== Schizosaccharomyces pombe SPBC119.03 – Probable catechol O-methyltransferase 1 [O42898] ==

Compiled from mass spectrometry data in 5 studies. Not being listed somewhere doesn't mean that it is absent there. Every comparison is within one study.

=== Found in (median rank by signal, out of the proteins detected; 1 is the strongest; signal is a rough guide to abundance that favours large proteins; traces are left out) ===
- cultured cells	no. 860 of 2400 (3 studies, 810 to 1100)

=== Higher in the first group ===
- fission yeast p41-nmt1:slp1 cells grown in EMM; thiamine (4 h, slp1 repression) vs 0 h: 1.9x (n=4)
- fission yeast p41-nmt1:slp1 cells grown in EMM; thiamine (5 h, slp1 repression) vs 0 h: 2x (n=4)
- fission yeast p41-nmt1:slp1 cells grown in EMM; thiamine (6 h, slp1 repression) vs 0 h: 2.4x (n=4)
- Schizosaccharomyces pombe whole-cell lysates; phosphate-free medium for 4 h vs before starvation: 2.3x
- Schizosaccharomyces pombe whole-cell lysates; phosphate-free medium for 8 h vs before starvation: 4x
- Schizosaccharomyces pombe whole-cell lysates; phosphate-free medium for 12 h vs before starvation: 4.3x
- Schizosaccharomyces pombe whole-cell lysates; phosphate-free medium for 24 h vs before starvation: 4.5x
- culture medium of Schizosaccharomyces pombe cells grown in defined synthetic medium for 12 h; phosphate starvation for 12 h vs phosphate-replete medium: 23x (n=3)